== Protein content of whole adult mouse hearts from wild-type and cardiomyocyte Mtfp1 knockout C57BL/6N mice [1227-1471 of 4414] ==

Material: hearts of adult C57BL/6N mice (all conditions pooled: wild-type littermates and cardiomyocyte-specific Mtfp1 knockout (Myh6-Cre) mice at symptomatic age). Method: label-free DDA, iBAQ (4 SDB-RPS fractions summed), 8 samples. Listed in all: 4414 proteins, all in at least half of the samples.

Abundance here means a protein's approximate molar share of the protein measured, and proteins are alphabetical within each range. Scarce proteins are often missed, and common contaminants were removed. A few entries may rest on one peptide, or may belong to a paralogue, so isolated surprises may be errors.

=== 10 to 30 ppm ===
Abat (4-aminobutyrate aminotransferase, mitochondrial); Abcd3 (ATP-binding cassette sub-family D member 3); Abhd14b (Putative protein-lysine deacylase ABHD14B); Akr1e2 (1,5-anhydro-D-fructose reductase); Aldh9a1 (4-trimethylaminobutyraldehyde dehydrogenase); Ankrd1 (Ankyrin repeat domain-containing protein 1); Ap2m1 (AP-2 complex subunit mu); Apeh (Acylamino-acid-releasing enzyme); Apmap (Adipocyte plasma membrane-associated protein); Aprt (Adenine phosphoribosyltransferase); Arf4 (ADP-ribosylation factor 4); Arf5 (ADP-ribosylation factor 5); Arpc1a (Actin-related protein 2/3 complex subunit 1A); Arpc2 (Actin-related protein 2/3 complex subunit 2); Atp12a (Potassium-transporting ATPase alpha chain 2); Atp6v1b2 (V-type proton ATPase subunit B, brain isoform); Atpaf2 (ATP synthase mitochondrial F1 complex assembly factor 2); Bckdk (Branched-chain alpha-ketoacid dehydrogenase kinase); Blmh (Bleomycin hydrolase); Blvra (Biliverdin reductase A); Bola2 (BolA-like protein 2); Cacna2d1 (Voltage-dependent calcium channel subunit alpha-2/delta-1); Cacybp (Calcyclin-binding protein); Cand1 (Cullin-associated NEDD8-dissociated protein 1).
Caprin1 (Caprin-1); Carhsp1 (Calcium-regulated heat stable protein 1); Cars2 (Probable cysteine--tRNA ligase, mitochondrial); Cbr2 (Carbonyl reductase [NADPH] 2); Cd151 (CD151 antigen); Cd47 (Leukocyte surface antigen CD47); Cd9 (CD9 antigen); Cdk5rap3 (CDK5 regulatory subunit-associated protein 3); Cfh (Complement factor H); Chchd1 (Small ribosomal subunit protein mS37); Chmp4b (Charged multivesicular body protein 4b); Chordc1 (Cysteine and histidine-rich domain-containing protein 1); Chpt1 (Cholinephosphotransferase 1); Ckap4 (Cytoskeleton-associated protein 4); Clip1 (CAP-Gly domain-containing linker protein 1); Clpb (Mitochondrial disaggregase); Clta (Clathrin light chain A); Cluh (Clustered mitochondria protein homolog); Cnpy2 (Protein canopy homolog 2); Cnrip1 (CB1 cannabinoid receptor-interacting protein 1); Cops6 (COP9 signalosome complex subunit 6); Cops7a (COP9 signalosome complex subunit 7a); Cops8 (COP9 signalosome complex subunit 8); Copz1 (Coatomer subunit zeta-1).
Cox16 (Cytochrome c oxidase assembly protein COX16 homolog, mitochondrial); Cpped1 (Serine/threonine-protein phosphatase CPPED1); Czib (CXXC motif containing zinc binding protein); Dag1 (Dystroglycan 1); Dap3 (Small ribosomal subunit protein mS29); Dctn1 (Dynactin subunit 1); Dctn3 (Dynactin subunit 3); Ddb1 (DNA damage-binding protein 1); Ddost (Dolichyl-diphosphooligosaccharide--protein glycosyltransferase 48 kDa subunit); Ddx1 (ATP-dependent RNA helicase DDX1); Dhodh (Dihydroorotate dehydrogenase (quinone), mitochondrial); Dhrs7c (Dehydrogenase/reductase SDR family member 7C); Dnaja4 (DnaJ homolog subfamily A member 4); Dnajb4 (DnaJ homolog subfamily B member 4); Dpep1 (Dipeptidase 1); Dync1li1 (Cytoplasmic dynein 1 light intermediate chain 1); Ecsit (Evolutionarily conserved signaling intermediate in Toll pathway, mitochondrial); Efhd2 (EF-hand domain-containing protein D2); Eif2s3x (Eukaryotic translation initiation factor 2 subunit 3, X-linked); Eif3b (Eukaryotic translation initiation factor 3 subunit B); Eif3i (Eukaryotic translation initiation factor 3 subunit I); Eif3k (Eukaryotic translation initiation factor 3 subunit K); Eif3l (Eukaryotic translation initiation factor 3 subunit L); Eml1 (Echinoderm microtubule-associated protein-like 1).
Ephx1 (Epoxide hydrolase 1); Etf1 (Eukaryotic peptide chain release factor subunit 1); F13a1 (Coagulation factor XIII A chain); F2 (Prothrombin); Fdxr (NADPH:adrenodoxin oxidoreductase, mitochondrial); Fetub (Fetuin-B); Fkbp2 (Peptidyl-prolyl cis-trans isomerase FKBP2); Flna (Filamin-A); G3bp1 (Ras GTPase-activating protein-binding protein 1); Gadd45gip1 (Large ribosomal subunit protein mL64); Galm (Galactose mutarotase); Gars1 (Glycine--tRNA ligase); Get3 (ATPase GET3); Gfer (FAD-linked sulfhydryl oxidase ALR); Gfm2 (Ribosome-releasing factor 2, mitochondrial); Ghitm (Growth hormone-inducible transmembrane protein); Gm10073; Gmfb (Glia maturation factor beta); Gpc1 (Glypican-1); Gpd2 (Glycerol-3-phosphate dehydrogenase, mitochondrial); Gps1 (COP9 signalosome complex subunit 1); Gpt (Alanine aminotransferase 1); Hars1 (Histidine--tRNA ligase, cytoplasmic); Hmga1 (High mobility group protein HMG-I/HMG-Y).
Hrg (Histidine-rich glycoprotein); Hsd17b11 (Estradiol 17-beta-dehydrogenase 11); Hspa4l (Heat shock 70 kDa protein 4L); Hspb3 (Heat shock protein beta-3); Igkv10-95 (Ig kappa chain V-V region HP 93G7); Igkv14-111 (Ig kappa chain V-V region L6); Iglc1 (Ig lambda-1 chain C region); Isg15 (Ubiquitin-like protein ISG15); Itga7 (Integrin alpha-7); Jpt1 (Jupiter microtubule associated homolog 1); Kif5b (Kinesin-1 heavy chain); Lactb2 (Endoribonuclease LACTB2); Lamtor1 (Ragulator complex protein LAMTOR1); Lamtor5 (Ragulator complex protein LAMTOR5); Lars2 (Probable leucine--tRNA ligase, mitochondrial); Lclat1 (Lysocardiolipin acyltransferase 1); Lman1 (Protein ERGIC-53); Lmcd1 (LIM and cysteine-rich domains protein 1); Lrpap1 (Alpha-2-macroglobulin receptor-associated protein); Lrrc59 (Leucine-rich repeat-containing protein 59); Lsm8 (U6 snRNA-associated Sm-like protein LSm8); Macf1 (Microtubule-actin crosslinking factor 1); Manf (Mesencephalic astrocyte-derived neurotrophic factor); Mapk1 (Mitogen-activated protein kinase 1).
Mapk14 (Mitogen-activated protein kinase 14); Mat2a (S-adenosylmethionine synthase isoform type-2); Mcur1 (Mitochondrial calcium uniporter regulator 1); Memo1 (Protein MEMO1); Mgst1 (Microsomal glutathione S-transferase 1); Mical3 ([F-actin]-monooxygenase MICAL3); Mlec (Malectin); Mrpl1 (Large ribosomal subunit protein uL1m); Mrpl14 (Large ribosomal subunit protein uL14m); Mrpl19 (Large ribosomal subunit protein bL19m); Mrpl24 (Large ribosomal subunit protein uL24m); Mrpl27 (Large ribosomal subunit protein bL27m); Mrpl37 (Large ribosomal subunit protein mL37); Mrpl39 (Large ribosomal subunit protein mL39); Mrpl40 (Large ribosomal subunit protein mL40); Mrpl46 (Large ribosomal subunit protein mL46); Mrpl49 (Large ribosomal subunit protein mL49); Mrpl50 (Large ribosomal subunit protein mL50); Mrpl54 (Large ribosomal subunit protein mL54); Mrpl58 (Large ribosomal subunit protein mL62); Mrpl9 (Large ribosomal subunit protein bL9m); Mrps12 (Small ribosomal subunit protein uS12m); Mrps15 (Small ribosomal subunit protein uS15m); Mrps16 (Small ribosomal subunit protein bS16m).
Mrps17 (Small ribosomal subunit protein uS17m); Mrps2 (Small ribosomal subunit protein uS2m); Mrps21 (Small ribosomal subunit protein bS21m); Mrps22 (Small ribosomal subunit protein mS22); Mrps27 (Small ribosomal subunit protein mS27); Mrps35 (Small ribosomal subunit protein mS35); Mrps36 (Mitochondrial ribosomal protein S36); Mthfd1 (C-1-tetrahydrofolate synthase, cytoplasmic); Mtpn (Myotrophin); Mtres1 (Mitochondrial transcription rescue factor 1); Nherf2 (Na(+)/H(+) exchange regulatory cofactor NHE-RF2); Npepl1 (Probable aminopeptidase NPEPL1); Nudc (Nuclear migration protein nudC); Oplah (5-oxoprolinase); Orm1 (Alpha-1-acid glycoprotein 1); Osbp (Oxysterol-binding protein 1); Ostf1 (Osteoclast-stimulating factor 1); Oxa1l (Mitochondrial inner membrane protein OXA1L); P01666 (Ig kappa chain V-III region PC 7183); Pdia4 (Protein disulfide-isomerase A4); Pdk4 ([Pyruvate dehydrogenase (acetyl-transferring)] kinase isozyme 4, mitochondrial); Pdpr (Pyruvate dehydrogenase phosphatase regulatory subunit, mitochondrial); Pf4 (Platelet factor 4); Picalm (Phosphatidylinositol-binding clathrin assembly protein).
Plaa (Phospholipase A-2-activating protein); Plin2 (Perilipin-2); Pls3 (Plastin-3); Pnpt1 (Polyribonucleotide nucleotidyltransferase 1, mitochondrial); Podxl (Podocalyxin); Poldip2 (Polymerase delta-interacting protein 2); Pon2 (Serum paraoxonase/arylesterase 2); Popdc1 (Popeye domain-containing protein 1); Popdc2 (Popeye domain-containing protein 2); Ppbp (Chemokine subfamily B Cys-X-Cys); Ppm1a (Protein phosphatase 1A); Ppp1r3a (Protein phosphatase 1 regulatory subunit 3A); Ppp2r2a (Serine/threonine-protein phosphatase 2A 55 kDa regulatory subunit B alpha isoform); Ppp5c (Serine/threonine-protein phosphatase 5); Pptc7 (Protein phosphatase PTC7 homolog); Prkab2 (5'-AMP-activated protein kinase subunit beta-2); Prkag1 (5'-AMP-activated protein kinase subunit gamma-1); Prorsd1 (Prolyl-tRNA synthetase associated domain-containing protein 1); Prps1 (Ribose-phosphate pyrophosphokinase 1); Ptpa (Serine/threonine-protein phosphatase 2A activator); Purb (Transcriptional regulator protein Pur-beta); Pxmp2 (Peroxisomal membrane protein 2); Pycard (Apoptosis-associated speck-like protein containing a CARD); Qars1 (Glutamine--tRNA ligase).
QNG1 (Queuosine 5'-phosphate N-glycosylase/hydrolase); Rab12 (Ras-related protein Rab-12); Rab35 (Ras-related protein Rab-35); Rab5b (Ras-related protein Rab-5B); Rab8a (Ras-related protein Rab-8A); Rad50 (DNA repair protein RAD50); Rbm3 (RNA-binding protein 3); Rcsd1 (CapZ-interacting protein); Rps27 (Small ribosomal subunit protein eS27); Rps29 (Small ribosomal subunit protein uS14); Rtn3 (Reticulon-3); Rtn4 (Reticulon-4); Sacm1l (Phosphatidylinositol-3-phosphatase SAC1); Scrn3 (Secernin-3); Sdhaf2 (Succinate dehydrogenase assembly factor 2, mitochondrial); Sec13 (Protein SEC13 homolog); Septin2 (Septin-2); Set (Protein SET); Sfpq (Splicing factor, proline- and glutamine-rich); Sh3bgrl3 (SH3 domain-binding glutamic acid-rich-like protein 3); Sirt3 (NAD-dependent protein deacetylase sirtuin-3); Slc27a1 (Long-chain fatty acid transport protein 1); Sord (Sorbitol dehydrogenase); Sptan1 (Spectrin alpha chain, non-erythrocytic 1).
Sptbn1 (Spectrin beta chain, non-erythrocytic 1); Srp14 (Signal recognition particle 14 kDa protein); Srsf2 (Serine/arginine-rich splicing factor 2); Srsf3 (Serine/arginine-rich splicing factor 3); Ssr4 (Translocon-associated protein subunit delta); Stoml2 (Stomatin-like protein 2, mitochondrial); Stx12 (Syntaxin-12); Sugt1 (Protein SGT1 homolog); Tbca (Tubulin-specific chaperone A); Tecrl (Trans-2,3-enoyl-CoA reductase-like); Them4 (Acyl-coenzyme A thioesterase THEM4); Timm10b (Mitochondrial import inner membrane translocase subunit Tim10 B); Timm17b (Mitochondrial import inner membrane translocase subunit Tim17-B); Timmdc1 (Complex I assembly factor TIMMDC1, mitochondrial); Tmpo (Lamina-associated polypeptide 2, isoforms beta/delta/epsilon/gamma); Tnfaip8 (Tumor necrosis factor alpha-induced protein 8); Tom1l2 (TOM1-like protein 2); Trdn (Triadin); Trim55 (Tripartite motif-containing 55); Tubb2b (Tubulin beta-2B chain); Twf2 (Twinfilin-2); Uba3 (NEDD8-activating enzyme E1 catalytic subunit); Ubl5 (Ubiquitin-like protein 5); Vps25 (Vacuolar protein-sorting-associated protein 25).
Vwa5a (von Willebrand factor A domain-containing protein 5A); Wbp2 (WW domain-binding protein 2); Xdh (Xanthine dehydrogenase/oxidase); Xirp1 (Xin actin-binding repeat-containing protein 1); Zmpste24 (CAAX prenyl protease 1 homolog).